# lepA – Elongation factor 4, Bacillus subtilis

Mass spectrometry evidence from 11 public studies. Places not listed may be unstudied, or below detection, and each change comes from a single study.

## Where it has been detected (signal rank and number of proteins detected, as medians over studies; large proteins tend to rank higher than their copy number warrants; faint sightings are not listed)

• cultured cells [#320 of 1700 (7 studies, 210 to 580)]
• pellicle biofilm [#440 of 2500 (1 study)]
• spores [#500 of 1500 (2 studies, 480 to 520)]
• spores and germinating cells [#930 of 1500 (1 study)]

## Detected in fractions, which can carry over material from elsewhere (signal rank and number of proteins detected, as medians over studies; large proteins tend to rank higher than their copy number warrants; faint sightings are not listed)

• cultured cells, soluble fraction [#380 of 1700 (1 study)]

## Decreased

• Bacillus subtilis PY79 wild-type cells | 3% ethanol (60 min) vs untreated | 1.8x (n=3)
• Bacillus subtilis PY79 cells with clean deletion of rsbRA-rsbS and all other stressosome components | 3% ethanol (60 min) vs untreated, in stressosome deletion strain | 1.6x (n=3)
• Bacillus subtilis PY79 cells with stop codons in rsbRA and rsbS and deletion of other stressosome components | 3% ethanol (60 min) vs untreated, in rsbRA/rsbS stop-codon strain | 1.5x (n=3)
• pellicle biofilm of Bacillus subtilis NCIB 3610 | 20 h vs 8 h of biofilm growth | 1.5x (n=3)
• pellicle biofilm of Bacillus subtilis NCIB 3610 | 32 h vs 8 h of biofilm growth | 1.6x (n=3)